## LOC123411776 Elongation factor 1-gamma 2 in Hordeum vulgare

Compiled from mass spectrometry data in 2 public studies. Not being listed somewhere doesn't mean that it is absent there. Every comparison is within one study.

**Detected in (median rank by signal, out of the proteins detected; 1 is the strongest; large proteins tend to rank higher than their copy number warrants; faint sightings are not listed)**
  root tip	#140 of 3900 (1 study)
  fermented brewer's spent grain (Rhizopus arrhizus with Hordeum vulgare)	#110 of 240 (1 study)

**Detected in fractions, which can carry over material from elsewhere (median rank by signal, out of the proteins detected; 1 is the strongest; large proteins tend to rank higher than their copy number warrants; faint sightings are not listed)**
  root tip, chromosome-depleted fraction	#140 of 4200 (1 study)
  root tip, chromosomes	#230 of 3400 (1 study)